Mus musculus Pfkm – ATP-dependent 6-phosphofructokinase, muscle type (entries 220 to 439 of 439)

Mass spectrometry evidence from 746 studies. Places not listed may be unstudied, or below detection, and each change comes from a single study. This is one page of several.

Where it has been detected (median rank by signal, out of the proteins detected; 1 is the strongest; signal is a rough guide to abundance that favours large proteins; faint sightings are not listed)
• small intestine: #2400 of 6000 (2 studies, 1400 to 3400)
• mast cells: #2500 of 6600 (1 study)
• MPC3 cells: #1500 of 2500 (1 study)
• colon: #2100 of 4800 (7 studies, 890 to 5600)
• T cells: #2400 of 6100 (3 studies, 2400 to 4200)
• embryo: #2300 of 5400 (2 studies, 2100 to 2500)
• forearm bone: #2500 of 6400 (1 study)
• immortalized macrophages: #2300 of 4900 (1 study)
• fetal liver HSPCs: #1800 of 3300 (1 study)
• hepatoma cells: #3100 of 8600 (1 study)
• intestine: #2600 of 6200 (2 studies, 1700 to 3600)
• spleen T cells: #1900 of 3300 (1 study)
• jejunum: #2900 of 7600 (2 studies, 2700 to 3200)
• T-cell blasts: #2200 of 4100 (1 study)
• CD4+ T cells: #2900 of 7100 (7 studies, 1900 to 3900)
• lineage-negative bone marrow cells: #2200 of 4000 (1 study)
• peritoneal mast cells: #2400 of 4700 (1 study)
• BMA3.1A7 cells: #2600 of 5500 (1 study)
• cecum: #2300 of 4200 (1 study)
• mammary xenograft tumor (Homo sapiens with Mus musculus): #3200 of 8100 (1 study)
• IMG microglial cells: #3200 of 7700 (2 studies, 3100 to 3300)
• pancreatic cancer organoids: #2600 of 5100 (1 study)
• cultured microglia: #3100 of 7000 (1 study)
• activated CD4+ T cells: #2500 of 4600 (2 studies, 2400 to 2600)
• pancreatic epithelial cells: #2700 of 5400 (1 study)
• Hoxb8-derived macrophages: #2700 of 5100 (2 studies, 2500 to 2900)
• CLU177 cells: #2500 of 4100 (1 study)
• small cell lung cancer cells: #2900 of 5700 (1 study)
• preosteoclasts: #2900 of 5600 (1 study)
• peritoneal macrophages: #3300 of 6800 (1 study)
• femur: #3200 of 6200 (1 study)
• Hoxb8 progenitor cells: #2800 of 4800 (1 study)
• colon epithelial cells: #3600 of 7700 (1 study)
• CD8+ T cells: #3300 of 6800 (9 studies, middle half 2300 to 3500)
• gonadal white adipocytes: #3600 of 7600 (1 study)
• preCFU-E bone marrow progenitors: #2800 of 4400 (1 study)
• preMegE bone marrow progenitors: #2800 of 4200 (1 study)
• γδT17 cells: #3400 of 6100 (1 study)
• pluripotent stem cells: #3600 of 7000 (1 study)
• MutuDC cells: #3500 of 6400 (1 study)
• naive CD4+ T cells: #3000 of 4500 (1 study)
• RAW264.7 cells: #3400 of 5300 (3 studies, 670 to 3900)

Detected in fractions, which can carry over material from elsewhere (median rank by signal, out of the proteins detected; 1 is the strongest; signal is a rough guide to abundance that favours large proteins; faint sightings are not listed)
• gastrocnemius muscle, soluble fraction: #9 of 4300 (1 study)
• skeletal muscle, cytosol: #10 of 1500 (1 study)
• skeletal muscle, soluble fraction: #46 of 3100 (1 study)
• skeletal muscle, integral membranes: #35 of 1100 (1 study)
• triceps brachii muscle, myofibrillar fraction: #24 of 460 (1 study)
• skeletal muscle, myofibrillar fraction: #37 of 1100 (1 study)
• cerebral cortex, cytosol: #110 of 8200 (1 study)
• hippocampus, cytosol: #110 of 7800 (1 study)
• brain, synaptic vesicles: #73 of 3100 (1 study)
• heart left ventricle, soluble fraction: #90 of 3800 (1 study)
• cerebral cortex, synaptosomes: #130 of 6400 (2 studies, 97 to 160)
• spinal cord, insoluble fraction: #120 of 3800 (1 study)
• brain, membranes: #120 of 3700 (4 studies, 84 to 520)
• heart, decellularized extracellular matrix: #110 of 2600 (1 study)
• hippocampus, FACS-sorted mossy fiber synaptosomes: #110 of 2400 (1 study)
• skeletal muscle, insoluble fraction: #100 of 1800 (1 study)
• striatum, synaptosomes: #250 of 7800 (1 study)
• cerebral cortex, synaptoneurosomes: #220 of 5500 (2 studies, 170 to 270)
• brain and spinal cord, myelin: #200 of 4400 (1 study)
• cerebellum, synaptic membranes: #170 of 3000 (1 study)
• forebrain, integral membranes: #140 of 1900 (1 study)
• heart, membranes: #200 of 3800 (2 studies, 180 to 220)
• hippocampus, soluble fraction: #120 of 1500 (1 study)
• hippocampus, autophagic vesicles: #140 of 1800 (1 study)
• brain, synaptoneurosomes: #220 of 4300 (1 study)
• triceps brachii muscle, soluble fraction: #93 of 720 (1 study)
• cerebral cortex, synaptic fraction: #140 of 1700 (1 study)
• synaptosomes: #190 of 2300 (2 studies, 180 to 190)
• cortical neuron neurites, neurites: #280 of 4500 (1 study)
• striatum, synaptic membranes: #220 of 2700 (2 studies, 160 to 270)
• heart, integral membranes: #150 of 1100 (1 study)
• striatum synaptosomes, synaptosomes: #240 of 2500 (1 study)
• brain, synaptosomes: #200 of 1800 (1 study)
• retina, membranes: #320 of 4200 (1 study)
• hippocampus, synaptosomes: #330 of 3900 (6 studies, 120 to 380)
• brain, mitochondria: #280 of 2700 (2 studies, 260 to 290)
• primary myoblasts, cytoplasm: #330 of 3800 (1 study)
• cerebral cortex, synaptic membranes: #200 of 1100 (1 study)
• inferior colliculus, synaptosome-enriched P2 fraction: #420 of 4700 (1 study)
• cerebellar neurons, axons: #210 of 1100 (1 study)
• cortical neuron soma, soma: #480 of 5800 (1 study)
• brain, myelin: #230 of 1300 (2 studies, 170 to 280)
• blood plasma, extracellular vesicles: #250 of 1500 (1 study)
• hippocampus, P2 membrane fraction: #350 of 2900 (1 study)
• cortical neurons, axons: #230 of 1100 (1 study)
• heart, mitochondria: #320 of 2000 (3 studies, 320 to 460)
• brain, extracellular vesicles: #260 of 1300 (5 studies, 75 to 630)
• striatum, extracellular vesicles: #230 of 790 (1 study)
• prefrontal cortex, synaptic membranes: #470 of 3100 (1 study)
• hippocampus, synaptic membranes: #460 of 2900 (1 study)
• striatum, synaptic mitochondria: #270 of 1000 (1 study)
• urinary bladder, integral membranes: #370 of 1800 (1 study)
• cortical neurons, membranes: #390 of 1900 (1 study)
• brain microvessels, microvascular fragments: #850 of 9100 (1 study)
• astrocytes, culture medium: #590 of 3400 (1 study)
• MH-S cells, extracellular vesicles: #680 of 4300 (1 study)
• lung, nuclear extract: #910 of 7400 (1 study)
• frontal cortex, synaptosomes: #630 of 3000 (1 study)
• mesothelial cells, cytosol: #780 of 4200 (1 study)
• bone marrow, cytoplasm: #1200 of 8000 (1 study)
• tail tendon, soluble fraction: #710 of 2600 (1 study)
• brain, nucleus: #790 of 3100 (1 study)
• C2C12 cells, cytoplasm: #1300 of 6900 (1 study)
• bone marrow, membranes: #1500 of 8900 (1 study)
• small intestinal epithelial cells, cytosol: #1200 of 4900 (1 study)
• kidney, nuclear extract: #1800 of 7200 (1 study)
• liver, cytoplasm: #1800 of 6600 (1 study)

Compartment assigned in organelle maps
• cytoplasm: liver

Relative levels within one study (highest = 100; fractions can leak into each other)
• mesangial cells 100, podocytes 53, glomerular endothelial cells 31
• skeletal muscle 100, heart 41, cerebellum 35, telencephalon 33, down to spleen 20
• brain 100, kidney 19, liver 14
• thymus 100, kidney 55, lung 42, spleen 8
• 4-cell embryo 100, 8-cell embryo 97, late 2-cell embryo 96, MII oocytes 88, down to blastocyst 41
• BV-2 cells 100, microglia 84, cultured microglia 30
• brain 100, kidney 21, liver 18
• skeletal muscle 100, heart 36, brain 16, bone marrow 6, down to liver 1
• dorsal spinal cord 100, sciatic nerve 53, dorsal root ganglion 31, paw skin 26
• fractions of neural stem cells: cytosol 100, whole 47, nucleus 10
• fractions of 4T1 cells: large extracellular vesicles 100, small extracellular vesicles 55, 2800 g pellet 41, blebbisomes 32, down to motile vesicles 8

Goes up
• trametinib plus nintedanib (3 days) vs untreated, in secreted proteins in concentrated culture supernatant of mouse 9091 pancreatic cancer cells: quantified only in 9091 day 3 (n=3)
• trametinib plus nintedanib (7 days) vs untreated, in secreted proteins in concentrated culture supernatant of mouse 9091 pancreatic cancer cells: quantified only in 9091 day 7 (n=3)
• Myc knockout vs control, in splenic follicular B cells from mice, sorted and activated in culture with anti-IgM and IL-4 for 24 h: 2× (n=3)
• MYCi361 vs untreated, both activated, in primary B cells from mouse lymph nodes: 2.4× (n=3)
• TLR9 ligand added vs none, in wild-type B cells stimulated with anti-IgM and anti-CD40, in splenic CD23+ B cells from mice, purified and stimulated in vitro: 2.8× (n=4)
• TLR9 ligand added vs none, in Rock1 knockout B cells stimulated with anti-IgM and anti-CD40, in splenic CD23+ B cells from mice, purified and stimulated in vitro: 2.7× (n=4)
• 4 weeks vs 1 week of age, in brain of C57BL/6J mice: 3.2× (n=9)
• 24 h starvation vs untreated, in cultured Kras-driven mouse cancer cells (PMXS vector control line): 1.3× (n=3)
• C. rodentium-attached vs non-attached cells, wild-type infection at 6 dpi, in EpCAM+ colonic epithelial cells sorted from distal colon of C57BL/6 mice: 1.5× (n=3)
• C. rodentium-attached vs non-attached cells, CRM12 infection at 6 dpi, in EpCAM+ colonic epithelial cells sorted from distal colon of C57BL/6 mice: 1.6× (n=3)
• Beng50 vs untreated, wild-type cells, in cultured mouse cells with wild-type ZNG1: 1.7× (n=4)
• day 3 vs day 0 of reprogramming, CYLD-deficient, in mouse embryonic fibroblasts and early iPSC colonies during reprogramming with Yamanaka factors: 1.6× (n=3)
• 24 h of epiblast-like cell induction vs untreated, in mouse embryonic stem cells (E14TG2a) differentiated towards epiblast-like cells: 2.4× (n=4)
• 48 h of epiblast-like cell induction vs untreated, in mouse embryonic stem cells (E14TG2a) differentiated towards epiblast-like cells: 2.4× (n=4)
• 72 h of epiblast-like cell induction vs untreated, in mouse embryonic stem cells (E14TG2a) differentiated towards epiblast-like cells: 2.6× (n=4)
• epiblast-like stem cells (72 h) vs 2iL ground state, in mouse E14Tg2a embryonic stem cells: 1.8× (n=3)
• epiblast-like cells (48 h differentiation) vs naive embryonic stem cells, both wild type, in epiblast-like cells differentiated for 48 h from mouse J1 embryonic stem cells vs naive mouse J1 embryonic stem cells cultured in 2i/LIF: 2.6× (n=3)
• 48 h vs 0 h, in mouse embryonic stem cell-derived gastruloids: 1.7× (n=3)
• differentiated enterocyte-like state (Wnt inhibition with IWP-2) vs crypt-like state (Wnt stimulation with CHIR99021), in mini-gut organoids grown from mouse Lgr5+ intestinal stem cells in Matrigel: 1.6× (n=3)
• differentiated (Wnt inhibition, IWP-2) vs crypt-like (Wnt stimulation, CHIR99021), in mini-gut organoids grown in Matrigel from mouse Lgr5+ intestinal stem cells: 1.5× (n=3)
• 4 weeks vs 1 week of age, in kidney of C57BL/6J mice: 1.5× (n=10)
• alectinib vs DMSO, in mouse lung tumor-derived cells expressing Eml4-Alk variant 1: 3× (n=4)
• brigatinib vs DMSO, in mouse lung tumor-derived cells expressing Eml4-Alk variant 1: 4.1× (n=4)
• osmotic stress (sucrose 450 mosm/L, 24 h) vs control medium, both Bpgm knockdown, in mouse embryonic fibroblast (MEF) cells: 1.8× (n=5)
• 8F mini-oocytes (day 21) vs in vivo fully grown oocytes, in oocyte-like cells (mini-oocytes) induced in culture from mouse embryonic stem cells vs fully grown oocytes collected from ovaries of mice: 1.8× (n=3)
• E15.5 vs E14, in neocortex lysate of CD-1 mice: 1.6× (n=3)
• Mettl9 knockout vs wild type, in neural stem cells differentiated in culture from mouse E14 embryonic stem cells: 1.6× (n=3)
• valinomycin with oleic acid vs valinomycin alone, in mouse NIH-3T3 fibroblasts: quantified only in Valinomycin + oleic acid (n=3)
• beta-cell Vps41 knockout vs floxed control, in pancreatic islets of female mice: 1.6× (n=3)
• beta-cell Atg7 knockout vs littermate control, in islets of Langerhans from young adult mice: 1.4× (n=3)
• 24 h 2D culture of primary hepatocytes vs whole liver, in primary hepatocytes isolated from liver of adult male C57BL/6NTac mice and 2D-cultured vs liver of adult male C57BL/6NTac mice: quantified only in Cultured 24 h (n=8)
• zygotene vs leptotene spermatocytes, in sorted male germ cells from mouse testis: 2.1× (n=3)
• early diplotene vs late pachytene spermatocytes, in sorted male germ cells from mouse testis: 2.4× (n=3)

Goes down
• high-fat diet vs normal chow diet, in aorta arch of adult male Ldlr-/- mice: 1.7× (n=5)
• high-fat diet vs regular chow diet, 6 months, in aorta of Ldlr-deficient mice: 2× (n=4)
• sorafenib vs DMSO, in C2C12 mouse myotubes: 2.9× (n=3)
• CD3/CD28 activation for 48 h vs non-stimulated, empty vector, in primary CD4+ T cells from mice transduced with an empty vector: 1.5× (n=4)
• wild-type C. rodentium-attached cells (6 dpi) vs uninfected, in EpCAM+ colonic epithelial cells sorted from distal colon of C57BL/6 mice: 2.7× (n=3)
• CRM12 C. rodentium-attached cells (6 dpi) vs uninfected, in EpCAM+ colonic epithelial cells sorted from distal colon of C57BL/6 mice: 2.4× (n=3)
• RDEB vs wild type, 10 weeks old, in forepaws of mice: 2.8× (n=3)
• COX10 knockout vs wild type, in gastrocnemius muscle of adult male mice: 2× (n=3)
• Bud23 knockout (Mck-Cre) vs Cre-negative littermate control, in hearts of 26-day-old Bud23 fl/fl mice: 1.8× (n=3)
• heterozygous Chchd10 mutant knock-in vs wild type, in heart tissue of mice: 1.4× (n=4)
• cardiac-specific Cox10 knockout vs wild type, in heart of young mice: 1.5× (n=5)
• Barth syndrome model vs wild type, both given solvent, in heart tissue of mice: 3× (n=3)
• AAV wild-type Rbm20 vs PBS, in wild-type mice, in hearts of mice: 1.3× (n=4)
• day 4 neutrophils vs day 0 progenitors, control cells, in neutrophils differentiated from mouse Hoxb8 cells for 4 days vs mouse Hoxb8 cell-derived progenitors, before differentiation: 2.1× (n=3)
• Pam3CSK4 (100 ng/mL, 6 h) vs untreated, in immortalized bone-marrow-derived macrophages from mice: 1.6× (n=3)
• transfected Kdo2-lipid A (1 ng/mL, 24 h) vs untreated, in immortalized bone-marrow-derived macrophages from mice: 1.5× (n=3)
• LPS (6 h) vs untreated, in immortalized mouse macrophages (wild type): 2.1× (n=3)
• LPS (24 h) vs untreated, in immortalized mouse macrophages (wild type): 1.6× (n=3)
• LPS (6 h) vs untreated, in MARCKS knockout cells, in immortalized mouse macrophages with CRISPR MARCKS knockout: 2.7× (n=3)
• LPS (24 h) vs untreated, in MARCKS knockout cells, in immortalized mouse macrophages with CRISPR MARCKS knockout: 2.3× (n=3)
• wild-type Citrobacter rodentium infection vs uninfected, in intestinal epithelial cells isolated from the colon of mice: 1.9× (n=2)
• unilateral ureteral obstruction vs sham operation, in kidney of adult mice: 1.6× (n=5)
• SEKI melanoma xenograft cachexia vs tumour-free controls, males, in liver of BALB/c nude mice: 1.3× (n=2)
• high-fat diet vs normal chow diet, in liver of adult male C57BL/6J mice: 1.5× (n=2)
• liver-specific Lonp1 knockout vs wild type, in liver of mice: 2.5× (n=3)
• day 21 vs day 7 of osteogenic differentiation, in matrix vesicles isolated from extracellular matrix of MC3T3-E1 mouse osteoblast cultures: 1.4× (n=3)
• valinomycin vs vehicle, in mouse NIH-3T3 fibroblasts: quantified only in DMSO control (n=3)
• LPS (24 h) vs untreated, in mouse RAW 264.7 macrophage cells: 1.7× (n=3)
• Pkp2 conditional knockout vs control, in right ventricle of mice: 1.6× (n=5)
• smooth muscle-specific LRP1 knockout vs wild type, in superior mesenteric artery of 14-week-old mice: 1.9× (n=4)
• human aromatase overexpression (AROM+) vs wild type, in testis of 11-month-old male mice: 2.1× (n=3)

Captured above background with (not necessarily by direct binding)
• anti-RBM5 mouse antibody pull-down vs no-antibody control, R6/2 model, in brain tissue of wild-type and R6/2 Huntington's disease model mice, co-immunoprecipitation: quantified only in HD RBM5 mouse Ab (n=4)
• anti-Menin pull-down vs control IgG pull-down, in cerebral cortex of E18.5 mouse embryos: 53× (n=2)
• AP-2α pull-down vs control IgG, in anti-AP-2α pull-downs from embryonic mouse telencephalon (cortex) lysates vs anti-IgG pull-downs from embryonic mouse telencephalon (cortex) lysates: quantified only in AP-2α pull-down (n=5)
• TMEM192-3xHA anti-HA LysoIP vs untagged background, cells without human APOE, in anti-HA lysosome immunoprecipitates from mouse Neuro-2a neuroblastoma cells: 14× (n=3)
• TMEM192-3xHA anti-HA LysoIP vs untagged background, cells expressing human APOE3, in anti-HA lysosome immunoprecipitates from mouse Neuro-2a neuroblastoma cells: 15× (n=3)
• anti-DDX41 pull-down from wild-type vs IgG control pull-down, in anti-DDX41 or IgG immunoprecipitates from mouse retina: 2.3× (n=4)
• B2 SINE 3' fragment RNA pull-down vs biotin-only pull-down, in sciatic nerve axoplasm of mice, pulled down with biotinylated RNA: 2.6× (n=3)

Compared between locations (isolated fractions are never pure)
• MoVes vs small EVs, in extracellular vesicles from mouse 4T1 breast cancer cells: 5.5× lower (n=3)
• MoVes vs large EVs, in extracellular vesicles from mouse 4T1 breast cancer cells: 13× lower (n=3)
• brain capillary fraction vs whole brain lysate, in Mus musculus: 6.9× lower (n=4)
• isolated brain endothelial cells vs full brain tissue, in Mus musculus: 9× lower (n=4)
• cerebellum vs hippocampus, males, in Mus musculus synaptic membranes: 1.9× higher (n=4)
• GFP-positive interneurons vs GFP-negative cells, both from sham mice, in Mus musculus: 1.7× lower (n=6)
• GFP-positive interneurons vs GFP-negative cells, both sham, in Mus musculus: 2.4× lower (n=6)
• distal vs proximal colon epithelium, in Mus musculus: 1.8× higher (n=4)
• dorsal spinal cord vs dorsal root ganglia, in Mus musculus: 3.2× higher (n=6)
• heart vs skeletal muscle, in Mus musculus: 2.5× lower (n=4)
• kidney vs brain, in Mus musculus: 5.3× lower (n=2)
• kidney vs brain, in Mus musculus: 4.9× lower (n=2)
• kidney vs liver, ZT10, in Mus musculus nuclear extract: 2.5× higher (n=3)
• liver vs brain, in Mus musculus: 7.1× lower (n=2)
• liver vs brain, in Mus musculus: 5.7× lower (n=2)
• mesangial cells vs endothelial cells, in Mus musculus: 3.2× higher (n=5)
• nucleus vs whole cell input, in mouse neural stem cells: 4.4× lower (n=4)
• nucleus vs cytosol, in mouse neural stem cells: 10× lower (n=4)
• sorted mast cells vs total peritoneal exudate cells, in Mus musculus: 3.7× higher (n=6)
• podocytes vs endothelial cells, in Mus musculus: 1.7× higher (n=5)
• outer nuclear layer vs photoreceptor segments, in control mice, in Mus musculus: 2.2× higher (n=6)
• type IIb vs type I fibers, in myosin-heavy-chain-immunolabeled, laser-microdissected skeletal muscle fibers from soleus and tibialis anterior of wild-type mice: 2.7× higher (n=15)
• type IIx vs type I fibers, in myosin-heavy-chain-immunolabeled, laser-microdissected skeletal muscle fibers from soleus and tibialis anterior of wild-type mice: 1.5× higher (n=13)
• type IIx vs type IIb fibers, in myosin-heavy-chain-immunolabeled, laser-microdissected skeletal muscle fibers from soleus and tibialis anterior of wild-type mice: 1.7× lower (n=13)
• thymus vs spleen, in Mus musculus: 11× higher (n=3)

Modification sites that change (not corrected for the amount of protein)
• K678 lactylation (P47857): severe AKI day 7 vs control, in kidney of mice: 1.9× lower (n=3)
• S667 phosphorylation (P47857): EPO vs untreated, wild-type JAK2, in mouse Ba/F3 pro-B cells expressing JAK2: 2.7× higher (n=4)
• S775 phosphorylation (P47857): TrkC D240A;D242A knock-in vs wild type, in cortex of 4-6 week-old mice: 1.3× lower (n=4)